== THE1 – Receptor-like protein kinase THESEUS 1, Arabidopsis thaliana ==

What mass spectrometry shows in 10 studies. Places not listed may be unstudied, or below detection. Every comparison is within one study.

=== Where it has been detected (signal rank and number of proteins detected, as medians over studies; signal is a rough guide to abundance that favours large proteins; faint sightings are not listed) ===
cultured cells	#2400 of 3500 (1 study)
root	#3600 of 7800 (2 studies, 3400 to 3700)
seedling	#3000 of 5000 (2 studies, 2800 to 3100)
whole plant	#4900 of 10000 (1 study)

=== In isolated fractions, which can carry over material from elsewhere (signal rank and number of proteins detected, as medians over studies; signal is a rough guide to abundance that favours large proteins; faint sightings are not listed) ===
root, plasma membrane	#1200 of 4800 (1 study)

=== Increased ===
Arabidopsis thaliana suspension cell cultures; phosphite vs phosphate-starved: 1.9× (n=4)
leaves of 28-day-old Arabidopsis thaliana plants; pNHP1 line vs wild type: 1.6× (n=3)

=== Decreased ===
rosettes of Arabidopsis thaliana Col-0 plants grown in 12 h light/12 h dark; 90 min twilight vs 0 min twilight in wild type: 1.8× (n=4)
whole seedlings of Arabidopsis thaliana Col-0 grown 3 days in the dark; 24 h white light vs 0 h (etiolated): 2.3× (n=3)
whole seedlings of Arabidopsis thaliana Col-0 grown 3 days in the dark; 48 h white light vs 0 h (etiolated): 3.3× (n=3)
whole seedlings of Arabidopsis thaliana Col-0 grown 3 days in the dark; 72 h white light vs 0 h (etiolated): 4× (n=3)
whole seedlings of Arabidopsis thaliana Col-0 grown 3 days in the dark; 96 h white light vs 0 h (etiolated): 4.3× (n=3)

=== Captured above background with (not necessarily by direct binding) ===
streptavidin pull-downs from roots of Arabidopsis thaliana seedlings fed biotin; CASP1-TurboID vs cytosolic TurboID: quantified only in CASP1-TurboID (n=3)

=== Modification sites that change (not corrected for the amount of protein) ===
S481 phosphorylation (Q9LK35): Arabidopsis thaliana suspension cell cultures; phosphate vs phosphate-starved: quantified only in phosphate (n=4)
S485 phosphorylation (Q9LK35): Arabidopsis thaliana suspension cell cultures; phosphate vs phosphate-starved: quantified only in phosphate (n=4)
S491 phosphorylation (Q9LK35): Arabidopsis thaliana suspension cell cultures; phosphate vs phosphate-starved: 7.8× higher (n=4)
S491 phosphorylation (Q9LK35): Arabidopsis thaliana suspension cell cultures; phosphite vs phosphate-starved: 4.6× higher (n=3)
T483 phosphorylation (Q9LK35): Arabidopsis thaliana suspension cell cultures; phosphate vs phosphate-starved: 14× higher (n=4)